ytcD – Uncharacterized HTH-type transcriptional regulator YtcD in Bacillus subtilis

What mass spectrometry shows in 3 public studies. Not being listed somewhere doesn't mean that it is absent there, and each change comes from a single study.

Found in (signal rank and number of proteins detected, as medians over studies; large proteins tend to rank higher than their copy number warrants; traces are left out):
• cultured cells	#910 of 1900 (2 studies, 790 to 1000)

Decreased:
• pellicle biofilm of Bacillus subtilis NCIB 3610; 20 h vs 8 h of biofilm growth: 1.6x (n=3)
• pellicle biofilm of Bacillus subtilis NCIB 3610; 32 h vs 8 h of biofilm growth: 3.3x (n=3)